**JEQ12_018659 – alpha-1,2-Mannosidase in Ovis aries**

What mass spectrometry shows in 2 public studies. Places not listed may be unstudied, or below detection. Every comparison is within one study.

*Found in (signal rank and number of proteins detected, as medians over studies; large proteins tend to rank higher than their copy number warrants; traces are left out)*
  liver | rank 3100 of 4800 (1 study)

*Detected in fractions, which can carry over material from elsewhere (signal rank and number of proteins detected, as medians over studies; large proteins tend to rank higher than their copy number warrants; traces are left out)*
  amniotic epithelial cells, culture medium | rank 280 of 2400 (1 study)
  amniotic epithelial cells, microvesicle-depleted culture medium | rank 310 of 2100 (1 study)